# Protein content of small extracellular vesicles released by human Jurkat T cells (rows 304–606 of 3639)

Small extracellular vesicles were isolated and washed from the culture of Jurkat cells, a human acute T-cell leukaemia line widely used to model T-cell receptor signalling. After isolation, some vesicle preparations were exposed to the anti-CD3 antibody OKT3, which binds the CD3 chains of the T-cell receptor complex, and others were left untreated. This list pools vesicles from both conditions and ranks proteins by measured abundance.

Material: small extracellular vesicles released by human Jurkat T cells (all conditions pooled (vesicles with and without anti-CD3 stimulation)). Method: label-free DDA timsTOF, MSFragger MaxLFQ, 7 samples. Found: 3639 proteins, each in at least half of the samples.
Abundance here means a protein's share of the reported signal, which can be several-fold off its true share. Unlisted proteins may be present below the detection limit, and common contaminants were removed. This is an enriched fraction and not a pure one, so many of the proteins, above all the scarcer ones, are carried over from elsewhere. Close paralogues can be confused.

- Splicing factor 3B subunit 1 (SF3B1)	0.06%, known location: nucleus
- Histone H3.3 (H3-3A)	0.06%, known location: nucleus and chromosome
- Lysine--tRNA ligase (KARS1)	0.06%, known location: cytoplasm and cytosol
- Gem-associated protein 4 (GEMIN4)	0.06%, known location: cytoplasm and nucleus
- Aldo-keto reductase family 1 member B1 (AKR1B1)	0.06%, known location: cytoplasm
- DNA-directed RNA polymerases I, II, and III subunit RPABC1 (POLR2E)	0.06%, known location: nucleus and nucleolus
- Filamin-B (FLNB)	0.06%, known location: cytoplasm and cell cortex
- Sodium/potassium-transporting ATPase subunit beta-3 (ATP1B3)	0.06%, known location: apical cell membrane and basolateral cell membrane
- Chloride intracellular channel protein 4 (CLIC4)	0.06%, known location: cytoplasm and cytoskeleton
- Guanine nucleotide-binding protein G(I)/G(S)/G(T) subunit beta-2 (GNB2)	0.06%, known location: cytoplasm and perinuclear region
- Guanine nucleotide-binding protein subunit alpha-13 (GNA13)	0.06%, known location: cell membrane and melanosome
- Protein TANC1 (TANC1)	0.059%, known location: postsynaptic density
- D-3-phosphoglycerate dehydrogenase (PHGDH)	0.059%
- Proteasome subunit beta type-5 (PSMB5)	0.059%, known location: cytoplasm and nucleus
- Proteasome subunit alpha type-5 (PSMA5)	0.059%, known location: cytoplasm and nucleus
- Basigin (BSG)	0.059%, known location: melanosome and cell membrane
- Non-POU domain-containing octamer-binding protein (NONO)	0.059%, known location: nucleus and nucleolus
- Large ribosomal subunit protein eL24 (RPL24)	0.059%, known location: cytoplasm
- Protein CIP2A (CIP2A)	0.059%, known location: cytoplasm and chromosome
- C-X-C chemokine receptor type 4 (CXCR4)	0.058%, known location: cell membrane and cell junction
- Spliceosome RNA helicase DDX39B (DDX39B)	0.058%, known location: nucleus and cytoplasm
- T-cell surface antigen CD2 (CD2)	0.058%, known location: cell membrane
- Myelin protein zero-like protein 1 (MPZL1)	0.058%, known location: membrane
- Phosphoglycerate mutase 1 (PGAM1)	0.058%
- RNA cytosine C(5)-methyltransferase NSUN2 (NSUN2)	0.057%, known location: nucleus and nucleolus
- Large ribosomal subunit protein eL28 (RPL28)	0.057%, known location: cytoplasm
- Aldehyde dehydrogenase family 16 member A1 (ALDH16A1)	0.057%
- Proteasome subunit alpha type-2 (PSMA2)	0.056%, known location: cytoplasm and nucleus
- Cullin-associated NEDD8-dissociated protein 1 (CAND1)	0.056%, known location: cytoplasm and nucleus
- Nucleoside diphosphate kinase B (NME2)	0.056%, known location: cytoplasm and cell projection
- Large ribosomal subunit protein uL14 (RPL23)	0.056%, known location: cytoplasm
- Exocyst complex component 2 (EXOC2)	0.056%, known location: midbody and midbody ring
- Putative heat shock protein HSP 90-beta 4 (HSP90AB4P)	0.055%, known location: cytoplasm
- Na(+)/H(+) exchange regulatory cofactor NHE-RF1 (NHERF1)	0.055%, known location: cytoplasm and apical cell membrane
- Inactive tyrosine-protein kinase 7 (PTK7)	0.055%, known location: membrane and cell junction
- Eukaryotic translation initiation factor 2 subunit 1 (EIF2S1)	0.055%, known location: cytoplasm and stress granule
- Eukaryotic translation initiation factor 4E (EIF4E)	0.055%, known location: cytoplasm and p-body
- Plasma membrane calcium-transporting ATPase 4 (ATP2B4)	0.055%, known location: cell membrane and cell projection
- Adenine phosphoribosyltransferase (APRT)	0.054%, known location: cytoplasm
- Transitional endoplasmic reticulum ATPase (VCP)	0.054%, known location: cytoplasm and cytosol
- RuvB-like 1 (RUVBL1)	0.053%, known location: nucleus and nucleoplasm
- Large ribosomal subunit protein uL24 (RPL26)	0.053%, known location: cytoplasm
- Poly(rC)-binding protein 1 (PCBP1)	0.053%, known location: nucleus and cytoplasm
- ADP-ribosylation factor 6 (ARF6)	0.053%, known location: cytoplasm and cytosol
- Neutral amino acid transporter A (SLC1A4)	0.053%, known location: membrane and melanosome
- RuvB-like 2 (RUVBL2)	0.053%, known location: nucleus and nucleoplasm
- T cell receptor beta constant 1 (TRBC1)	0.052%, known location: cell membrane
- Heterogeneous nuclear ribonucleoprotein K (HNRNPK)	0.052%, known location: cytoplasm and nucleus
- GMP synthase [glutamine-hydrolyzing] (GMPS)	0.052%, known location: cytoplasm and cytosol
- Unconventional myosin-Ib (MYO1B)	0.052%
- Ras-related protein Rab-5C (RAB5C)	0.052%, known location: cell membrane and early endosome membrane
- Ribonucleoside-diphosphate reductase large subunit (RRM1)	0.052%, known location: cytoplasm
- Coatomer subunit beta' (COPB2)	0.052%, known location: cytoplasm and cytosol
- Eukaryotic translation initiation factor 3 subunit F (EIF3F)	0.051%, known location: cytoplasm
- Small nuclear ribonucleoprotein E (SNRPE)	0.051%, known location: cytoplasm and cytosol
- Hsp90 co-chaperone Cdc37 (CDC37)	0.051%, known location: cytoplasm
- Eukaryotic translation initiation factor 3 subunit A (EIF3A)	0.051%, known location: cytoplasm
- Thioredoxin (TXN)	0.051%, known location: nucleus and cytoplasm
- Retinoblastoma-binding protein 5 (RBBP5)	0.051%, known location: nucleus
- Eukaryotic translation initiation factor 3 subunit D (EIF3D)	0.051%, known location: cytoplasm
- T cell receptor alpha variable 8-2 (TRAV8-2)	0.051%, known location: cell membrane
- MARCKS-related protein (MARCKSL1)	0.051%, known location: cytoplasm and cytoskeleton
- 26S proteasome regulatory subunit 8 (PSMC5)	0.05%, known location: cytoplasm and nucleus
- 26S proteasome non-ATPase regulatory subunit 3 (PSMD3)	0.05%
- Heterogeneous nuclear ribonucleoprotein R (HNRNPR)	0.05%, known location: nucleus and microsome
- Arginine--tRNA ligase, cytoplasmic (RARS1)	0.05%, known location: cytoplasm and cytosol
- Coatomer subunit alpha (COPA)	0.05%, known location: cytoplasm and Golgi
- Actin-related protein 2/3 complex subunit 3 (ARPC3)	0.05%, known location: cytoplasm and cytoskeleton
- Eukaryotic initiation factor 4A-III (EIF4A3)	0.05%, known location: nucleus and cytoplasm
- Proteasome subunit beta type-7 (PSMB7)	0.05%, known location: cytoplasm and nucleus
- U5 small nuclear ribonucleoprotein 200 kDa helicase (SNRNP200)	0.05%, known location: nucleus
- Probable ATP-dependent RNA helicase DDX6 (DDX6)	0.049%, known location: cytoplasm and p-body
- Interleukin enhancer-binding factor 3 (ILF3)	0.049%, known location: nucleus and nucleolus
- Phenylalanine--tRNA ligase beta subunit (FARSB)	0.049%, known location: cytoplasm
- AP-2 complex subunit alpha-2 (AP2A2)	0.049%, known location: cell membrane and membrane
- GRB2-related adapter protein 2 (GRAP2)	0.049%, known location: nucleus and cytoplasm
- Chondroitin sulfate synthase 2 (CHPF)	0.049%, known location: Golgi and cytoplasm
- WD repeat-containing protein 82 (WDR82)	0.049%, known location: nucleus and chromosome
- Proteasome subunit beta type-8 (PSMB8)	0.049%, known location: cytoplasm and nucleus
- Ras-related protein Rab-1B (RAB1B)	0.048%, known location: cytoplasm and membrane
- Alanine--tRNA ligase, cytoplasmic (AARS1)	0.048%, known location: cytoplasm and nucleus
- Adenylyl cyclase-associated protein 1 (CAP1)	0.048%, known location: cell membrane
- P-selectin glycoprotein ligand 1 (SELPLG)	0.048%, known location: membrane
- Cytoplasmic dynein 1 heavy chain 1 (DYNC1H1)	0.048%, known location: cytoplasm and cytoskeleton
- Eukaryotic translation initiation factor 5A-1 (EIF5A)	0.048%, known location: cytoplasm and nucleus
- GTPase NRas (NRAS)	0.048%, known location: cell membrane and Golgi
- F-actin-capping protein subunit alpha-1 (CAPZA1)	0.048%, known location: cytoplasm and cytoskeleton
- FACT complex subunit SPT16 (SUPT16H)	0.048%, known location: nucleus and chromosome
- Glucose-6-phosphate 1-dehydrogenase (G6PD)	0.048%, known location: cytoplasm and cytosol
- Transaldolase (TALDO1)	0.048%, known location: nucleus and cytoplasm
- U4/U6 small nuclear ribonucleoprotein Prp4 (PRPF4)	0.047%, known location: nucleus
- T cell receptor alpha chain constant (TRAC)	0.047%, known location: cell membrane
- Septin-6 (SEPTIN6)	0.047%, known location: cytoplasm and cytoskeleton
- Eukaryotic translation initiation factor 2 subunit 3 (EIF2S3)	0.047%, known location: cytoplasm and cytosol
- Tubulin alpha-3C chain (TUBA3C)	0.047%, known location: cytoplasm and cytoskeleton
- Replication protein A 32 kDa subunit (RPA2)	0.047%, known location: nucleus and pml body
- Proteasome activator complex subunit 3 (PSME3)	0.047%, known location: nucleus and cytoplasm
- 26S proteasome regulatory subunit 6A (PSMC3)	0.047%, known location: cytoplasm and nucleus
- Solute carrier family 2, facilitated glucose transporter member 1 (SLC2A1)	0.047%, known location: cell membrane and melanosome
- Intercellular adhesion molecule 3 (ICAM3)	0.047%, known location: membrane
- 40-kDa huntingtin-associated protein (F8A1)	0.046%, known location: cytoplasm and nucleus
- [F-actin]-monooxygenase MICAL1 (MICAL1)	0.046%, known location: cytoplasm and cytoskeleton
- Splicing factor, proline- and glutamine-rich (SFPQ)	0.046%, known location: nucleus and cytoplasm
- 26S proteasome non-ATPase regulatory subunit 2 (PSMD2)	0.046%
- Actin-related protein 2/3 complex subunit 4 (ARPC4)	0.046%, known location: cytoplasm and cytoskeleton
- RNA-splicing ligase RtcB homolog (RTCB)	0.046%, known location: nucleus and cytoplasm
- Deubiquitinating protein VCPIP1 (VCPIP1)	0.046%, known location: nucleus and cytoplasm
- E3 ubiquitin-protein ligase NEDD4-like (NEDD4L)	0.046%, known location: cytoplasm and Golgi
- Valine--tRNA ligase (VARS1)	0.045%
- Bifunctional glutamate/proline--tRNA ligase (EPRS1)	0.045%, known location: cytoplasm and cytosol
- Multifunctional protein CAD (CAD)	0.045%, known location: cytoplasm and nucleus
- 14-3-3 protein eta (YWHAH)	0.045%
- Aminoacyl tRNA synthase complex-interacting multifunctional protein 2 (AIMP2)	0.045%, known location: cytoplasm and cytosol
- Stress-induced-phosphoprotein 1 (STIP1)	0.045%, known location: cytoplasm and nucleus
- Glucose-6-phosphate isomerase (GPI)	0.045%, known location: cytoplasm and secreted
- Long-chain-fatty-acid--CoA ligase 4 (ACSL4)	0.045%, known location: mitochondrion and peroxisome
- Monocarboxylate transporter 1 (SLC16A1)	0.044%, known location: cell membrane and basolateral cell membrane
- Plectin (PLEC)	0.044%, known location: cytoplasm and cytoskeleton
- Probable ATP-dependent RNA helicase DDX5 (DDX5)	0.044%, known location: nucleus and nucleolus
- Nck-associated protein 1-like (NCKAP1L)	0.044%, known location: cell membrane and cytoplasm
- Heterochromatin protein 1-binding protein 3 (HP1BP3)	0.044%, known location: nucleus and chromosome
- Cytosolic purine 5'-nucleotidase (NT5C2)	0.044%, known location: cytoplasm and cytosol
- Small ribosomal subunit protein eS19 (RPS19)	0.044%, known location: cytoplasm and nucleus
- ATP-dependent DNA helicase Q5 (RECQL5)	0.044%, known location: nucleus and nucleoplasm
- Proliferating cell nuclear antigen (PCNA)	0.044%, known location: nucleus
- Serine/arginine-rich splicing factor 3 (SRSF3)	0.044%, known location: nucleus and cytoplasm
- Eukaryotic translation initiation factor 3 subunit B (EIF3B)	0.043%, known location: cytoplasm and stress granule
- Dihydropyrimidinase-related protein 2 (DPYSL2)	0.043%, known location: cytoplasm and cytosol
- U2 small nuclear ribonucleoprotein A' (SNRPA1)	0.043%, known location: nucleus
- Cytosolic non-specific dipeptidase (CNDP2)	0.043%, known location: cytoplasm
- 26S proteasome non-ATPase regulatory subunit 7 (PSMD7)	0.043%
- Splicing factor 3A subunit 3 (SF3A3)	0.043%, known location: nucleus
- DNA (cytosine-5)-methyltransferase 1 (DNMT1)	0.043%, known location: nucleus
- DNA replication licensing factor MCM3 (MCM3)	0.043%, known location: nucleus and chromosome
- Rab GDP dissociation inhibitor beta (GDI2)	0.043%, known location: cytoplasm and membrane
- Flotillin-1 (FLOT1)	0.043%, known location: cell membrane and endosome
- Actin-binding protein WASF2 (WASF2)	0.042%, known location: cytoplasm and cytoskeleton
- Alcohol dehydrogenase class-3 (ADH5)	0.042%, known location: cytoplasm
- Protein diaphanous homolog 1 (DIAPH1)	0.042%, known location: cell membrane and cell projection
- 26S proteasome non-ATPase regulatory subunit 8 (PSMD8)	0.042%
- 26S proteasome non-ATPase regulatory subunit 11 (PSMD11)	0.042%, known location: nucleus and cytoplasm
- Gamma-interferon-inducible protein 16 (IFI16)	0.042%, known location: nucleus and cytoplasm
- Ras GTPase-activating-like protein IQGAP1 (IQGAP1)	0.042%, known location: cell membrane and nucleus
- Serine/arginine-rich splicing factor 1 (SRSF1)	0.042%, known location: cytoplasm and nucleus
- Tetraspanin-14 (TSPAN14)	0.041%, known location: cell membrane
- Ras-related protein Ral-A (RALA)	0.041%, known location: cell membrane and cleavage furrow
- Inorganic pyrophosphatase (PPA1)	0.041%, known location: cytoplasm
- Heterogeneous nuclear ribonucleoproteins A2/B1 (HNRNPA2B1)	0.041%, known location: nucleus and nucleoplasm
- Transferrin receptor protein 1 (TFRC)	0.041%, known location: cell membrane and melanosome
- Protein PRRC1 (PRRC1)	0.041%, known location: Golgi and cytoplasm
- Synaptic vesicle membrane protein VAT-1 homolog (VAT1)	0.041%, known location: cytoplasm and mitochondrion
- Serine/threonine-protein phosphatase 2A 55 kDa regulatory subunit B alpha isoform (PPP2R2A)	0.041%
- Syntaxin-binding protein 3 (STXBP3)	0.041%, known location: cytoplasm and cytosol
- Filamin-A (FLNA)	0.041%, known location: cytoplasm and cell cortex
- Rab11 family-interacting protein 1 (RAB11FIP1)	0.041%, known location: recycling endosome and cytoplasmic vesicle
- 14-3-3 protein epsilon (YWHAE)	0.041%, known location: nucleus and cytoplasm
- SWI/SNF-related matrix-associated actin-dependent regulator of chromatin subfamily B member 1 (SMARCB1)	0.04%, known location: nucleus
- Rho GDP-dissociation inhibitor 1 (ARHGDIA)	0.04%, known location: cytoplasm
- T cell receptor beta variable 12-3 (TRBV12-3)	0.04%, known location: cell membrane
- Large ribosomal subunit protein uL23 (RPL23A)	0.04%, known location: cytoplasm and nucleus
- Transcription intermediary factor 1-beta (TRIM28)	0.04%, known location: nucleus
- Pre-mRNA-processing factor 6 (PRPF6)	0.04%, known location: nucleus and nucleoplasm
- Macrophage migration inhibitory factor (MIF)	0.04%, known location: secreted and cytoplasm
- Threonine--tRNA ligase 1, cytoplasmic (TARS1)	0.04%, known location: cytoplasm
- Proliferation-associated protein 2G4 (PA2G4)	0.039%, known location: cytoplasm and nucleus
- DNA polymerase epsilon catalytic subunit A (POLE)	0.039%, known location: nucleus
- Vacuolar protein sorting-associated protein 37B (VPS37B)	0.039%, known location: late endosome membrane
- Aflatoxin B1 aldehyde reductase member 2 (AKR7A2)	0.039%, known location: mitochondrion and Golgi
- Small ribosomal subunit protein uS19 (RPS15)	0.039%, known location: cytoplasm
- Destrin (DSTN)	0.039%
- Exportin-1 (XPO1)	0.039%, known location: cytoplasm and nucleus
- 26S proteasome non-ATPase regulatory subunit 14 (PSMD14)	0.039%
- Nucleolin (NCL)	0.039%, known location: nucleus and nucleolus
- DNA replication licensing factor MCM7 (MCM7)	0.039%, known location: nucleus and chromosome
- Spermidine synthase (SRM)	0.039%
- Adenosine deaminase (ADA)	0.039%, known location: cell membrane and cell junction
- Eukaryotic translation initiation factor 3 subunit E (EIF3E)	0.039%, known location: cytoplasm and nucleus
- Actin-related protein 2/3 complex subunit 1B (ARPC1B)	0.039%, known location: cytoplasm and cytoskeleton
- T-cell surface glycoprotein CD5 (CD5)	0.039%, known location: cell membrane
- Probable ATP-dependent RNA helicase DDX46 (DDX46)	0.039%, known location: nucleus and cajal body
- SLAM family member 6 (SLAMF6)	0.038%, known location: cell membrane
- Small nuclear ribonucleoprotein G (SNRPG)	0.038%, known location: cytoplasm and cytosol
- Elongation factor 1-beta (EEF1B2)	0.038%
- Junctional adhesion molecule C (JAM3)	0.038%, known location: cell membrane and cell junction
- Elongation factor 1-delta (EEF1D)	0.038%, known location: nucleus
- Cation-dependent mannose-6-phosphate receptor (M6PR)	0.038%, known location: lysosome
- Puromycin-sensitive aminopeptidase (NPEPPS)	0.038%, known location: cytoplasm and cytosol
- Ubiquitin-like FUBI-ribosomal protein eS30 fusion protein (FAU)	0.038%, known location: cytoplasm and nucleus
- CTP synthase 1 (CTPS1)	0.038%, known location: cytoplasm and cytosol
- Protein arginine N-methyltransferase 5 (PRMT5)	0.037%, known location: cytoplasm and nucleus
- Annexin A1 (ANXA1)	0.037%, known location: nucleus and cytoplasm
- SUMO-activating enzyme subunit 2 (UBA2)	0.037%, known location: cytoplasm and nucleus
- Deoxycytidine kinase (DCK)	0.037%, known location: nucleus
- Platelet endothelial cell adhesion molecule (PECAM1)	0.037%, known location: cell membrane and membrane raft
- Cytoplasmic aconitate hydratase (ACO1)	0.037%, known location: cytoplasm and cytosol
- Complement C3 (C3)	0.037%, known location: secreted and cell surface
- Methionine--tRNA ligase, cytoplasmic (MARS1)	0.036%, known location: cytoplasm and cytosol
- Serine/threonine-protein phosphatase 4 catalytic subunit (PPP4C)	0.036%, known location: cytoplasm and nucleus
- Protein unc-45 homolog A (UNC45A)	0.036%, known location: cytoplasm and perinuclear region
- Ubiquitin carboxyl-terminal hydrolase 7 (USP7)	0.036%, known location: nucleus and cytoplasm
- FACT complex subunit SSRP1 (SSRP1)	0.036%, known location: nucleus and nucleolus
- Ras-related protein Rab-7a (RAB7A)	0.036%, known location: cytoplasmic vesicle and phagosome membrane
- Vacuolar protein sorting-associated protein 29 (VPS29)	0.036%, known location: cytoplasm and membrane
- Ribose-phosphate pyrophosphokinase 1 (PRPS1)	0.036%
- CD48 antigen (CD48)	0.036%, known location: cell membrane and membrane raft
- Importin subunit beta-1 (KPNB1)	0.036%, known location: cytoplasm and nucleus
- Exocyst complex component 1 (EXOC1)	0.036%, known location: midbody and midbody ring
- 2',3'-cyclic-nucleotide 3'-phosphodiesterase (CNP)	0.036%, known location: membrane and melanosome
- Glycylpeptide N-tetradecanoyltransferase 1 (NMT1)	0.035%, known location: cytoplasm and cytosol
- Methylosome protein WDR77 (WDR77)	0.035%, known location: nucleus and cytoplasm
- Myeloid-associated differentiation marker (MYADM)	0.035%, known location: membrane
- Actin-related protein 2/3 complex subunit 2 (ARPC2)	0.035%, known location: cytoplasm and cytoskeleton
- Outer kinetochore KNL1 complex subunit KNL1 (KNL1)	0.035%, known location: nucleus and chromosome
- Transportin-1 (TNPO1)	0.035%, known location: cytoplasm and nucleus
- Transcriptional activator protein Pur-alpha (PURA)	0.035%, known location: nucleus
- Regulator of chromosome condensation (RCC1)	0.035%, known location: nucleus and chromosome
- Thymocyte nuclear protein 1 (THYN1)	0.035%, known location: nucleus
- Low-density lipoprotein receptor (LDLR)	0.035%, known location: cell membrane and membrane
- Nesprin-2 (SYNE2)	0.035%, known location: nucleus and sarcoplasmic reticulum membrane
- cAMP-dependent protein kinase type I-alpha regulatory subunit (PRKAR1A)	0.035%, known location: cell membrane
- Lymphocyte cytosolic protein 2 (LCP2)	0.034%, known location: cytoplasm
- Nucleophosmin (NPM1)	0.034%, known location: nucleus and nucleolus
- Glutathione S-transferase LANCL1 (LANCL1)	0.034%, known location: cytoplasm and cell membrane
- Cytosol aminopeptidase (LAP3)	0.034%, known location: cytoplasm
- Secretory carrier-associated membrane protein 3 (SCAMP3)	0.034%, known location: membrane
- Platelet-activating factor acetylhydrolase IB subunit beta (PAFAH1B1)	0.034%, known location: cytoplasm and cytoskeleton
- E3 ubiquitin-protein ligase HUWE1 (HUWE1)	0.034%, known location: cytoplasm and nucleus
- Annexin A11 (ANXA11)	0.034%, known location: cytoplasm and melanosome
- Eukaryotic translation initiation factor 3 subunit M (EIF3M)	0.034%, known location: cytoplasm
- Guanine nucleotide-binding protein G(q) subunit alpha (GNAQ)	0.034%, known location: cell membrane and Golgi
- 26S proteasome non-ATPase regulatory subunit 12 (PSMD12)	0.033%
- Adenylyltransferase and sulfurtransferase MOCS3 (MOCS3)	0.033%, known location: cytoplasm and cytosol
- Heterogeneous nuclear ribonucleoprotein H (HNRNPH1)	0.033%, known location: nucleus and nucleoplasm
- Histone deacetylase 2 (HDAC2)	0.033%, known location: nucleus and cytoplasm
- Histone-binding protein RBBP7 (RBBP7)	0.033%, known location: nucleus
- 6-phosphogluconate dehydrogenase, decarboxylating (PGD)	0.033%, known location: cytoplasm
- Protein XRP2 (RP2)	0.033%, known location: cell membrane and cell projection
- T-cell-specific surface glycoprotein CD28 (CD28)	0.033%, known location: cell membrane and cell surface
- Prostaglandin E synthase 3 (PTGES3)	0.033%, known location: cytoplasm
- Poly(rC)-binding protein 2 (PCBP2)	0.033%, known location: nucleus and cytoplasm
- Calcium-binding protein 39 (CAB39)	0.033%, known location: cytoplasm
- Cullin-4A (CUL4A)	0.032%
- N-alpha-acetyltransferase 15, NatA auxiliary subunit (NAA15)	0.032%, known location: cytoplasm and nucleus
- MOB kinase activator 1B (MOB1B)	0.032%, known location: cytoplasm and nucleus
- Glutamine--tRNA ligase (QARS1)	0.032%, known location: cytoplasm and cytosol
- Splicing factor 3A subunit 1 (SF3A1)	0.032%, known location: nucleus
- Tumor susceptibility gene 101 protein (TSG101)	0.032%, known location: cytoplasm and early endosome membrane
- F-box only protein 21 (FBXO21)	0.032%
- Large ribosomal subunit protein eL43 (RPL37A)	0.032%, known location: cytoplasm
- Clathrin light chain A (CLTA)	0.032%, known location: cytoplasmic vesicle membrane and membrane
- Ras-related protein Rab-10 (RAB10)	0.031%, known location: cytoplasmic vesicle membrane and Golgi
- Protein MMS22-like (MMS22L)	0.031%, known location: nucleus and chromosome
- Eukaryotic translation initiation factor 6 (EIF6)	0.031%, known location: cytoplasm and nucleus
- 14-3-3 protein beta/alpha (YWHAB)	0.031%, known location: cytoplasm and melanosome
- Cytoplasmic dynein 1 light intermediate chain 1 (DYNC1LI1)	0.031%, known location: cytoplasm and chromosome
- Pre-mRNA-processing-splicing factor 8 (PRPF8)	0.031%, known location: nucleus
- Ras-related protein Rap-2c (RAP2C)	0.031%, known location: cytoplasm and recycling endosome membrane
- N-acetyl-D-glucosamine kinase (NAGK)	0.031%
- Integrin alpha-V (ITGAV)	0.031%, known location: cell membrane and cell junction
- Isopentenyl-diphosphate Delta-isomerase 1 (IDI1)	0.031%, known location: peroxisome
- Abl interactor 1 (ABI1)	0.031%, known location: cytoplasm and nucleus
- Myosin-10 (MYH10)	0.031%, known location: cell projection and lamellipodium
- Kinesin-1 heavy chain (KIF5B)	0.031%, known location: cytoplasm and cytoskeleton
- F-actin-capping protein subunit beta (CAPZB)	0.031%, known location: cytoplasm and cytoskeleton
- Ras-related protein Rab-35 (RAB35)	0.031%, known location: cell membrane and membrane
- Metastasis-associated protein MTA2 (MTA2)	0.031%, known location: nucleus
- Ran-specific GTPase-activating protein (RANBP1)	0.03%
- T-cell surface glycoprotein CD3 gamma chain (CD3G)	0.03%, known location: cell membrane
- Poly [ADP-ribose] polymerase 1 (PARP1)	0.03%, known location: chromosome and nucleus
- Histone acetyltransferase type B catalytic subunit (HAT1)	0.03%, known location: nucleus and mitochondrion
- Trifunctional purine biosynthetic protein adenosine-3 (GART)	0.03%
- Glutathione S-transferase omega-1 (GSTO1)	0.03%, known location: cytoplasm and cytosol
- Deoxyribose-phosphate aldolase (DERA)	0.03%, known location: cytoplasm and cytoplasmic granule
- Thy-1 membrane glycoprotein (THY1)	0.03%, known location: cell membrane
- Coatomer subunit beta (COPB1)	0.03%, known location: cytoplasm and Golgi
- Serine hydroxymethyltransferase, cytosolic (SHMT1)	0.03%, known location: cytoplasm
- Peptidyl-prolyl cis-trans isomerase FKBP4 (FKBP4)	0.03%, known location: cytoplasm and cytosol
- CYFIP-related Rac1 interactor B (CYRIB)	0.03%, known location: membrane and mitochondrion
- E3 ubiquitin-protein ligase UBR4 (UBR4)	0.03%, known location: cytoplasm and cytoskeleton
- Tubulin--tyrosine ligase-like protein 12 (TTLL12)	0.029%, known location: cytoplasm and midbody
- eIF5-mimic protein 1 (BZW2)	0.029%, known location: cytoplasm
- Phosphoribosylformylglycinamidine synthase (PFAS)	0.029%, known location: cytoplasm
- Ribonuclease H2 subunit A (RNASEH2A)	0.029%, known location: nucleus
- Tyrosine-protein kinase ZAP-70 (ZAP70)	0.029%, known location: cytoplasm and cell membrane
- Zinc finger CCCH-type antiviral protein 1 (ZC3HAV1)	0.029%, known location: cytoplasm and nucleus
- T-cell surface glycoprotein CD3 delta chain (CD3D)	0.029%, known location: cell membrane
- Heat shock 70 kDa protein 4 (HSPA4)	0.029%, known location: cytoplasm
- Ubiquitin carboxyl-terminal hydrolase 24 (USP24)	0.029%
- Neutral alpha-glucosidase AB (GANAB)	0.028%, known location: endoplasmic reticulum and Golgi
- 26S proteasome regulatory subunit 10B (PSMC6)	0.028%, known location: cytoplasm and nucleus
- Tropomyosin alpha-3 chain (TPM3)	0.028%, known location: cytoplasm and cytoskeleton
- 26S proteasome regulatory subunit 6B (PSMC4)	0.028%, known location: cytoplasm and nucleus
- Heterogeneous nuclear ribonucleoprotein Q (SYNCRIP)	0.028%, known location: cytoplasm and microsome
- Electron transfer flavoprotein subunit alpha, mitochondrial (ETFA)	0.028%, known location: mitochondrion
- Putative RNA-binding protein Luc7-like 2 (LUC7L2)	0.028%, known location: nucleus and nucleoplasm
- Omega-amidase NIT2 (NIT2)	0.028%, known location: cytoplasm
- Heterogeneous nuclear ribonucleoprotein L (HNRNPL)	0.028%, known location: nucleus and nucleoplasm
- Annexin A2 (ANXA2)	0.027%, known location: secreted and extracellular space
- Ataxin-10 (ATXN10)	0.027%, known location: cytoplasm and perinuclear region
- Integrin alpha-L (ITGAL)	0.027%, known location: cell membrane
- Ribosomal protein eL42-like (RPL36AL)	0.027%, known location: cytoplasm
- Ras GTPase-activating protein-binding protein 1 (G3BP1)	0.027%, known location: cytoplasm and cytosol
- 116 kDa U5 small nuclear ribonucleoprotein component (EFTUD2)	0.027%, known location: nucleus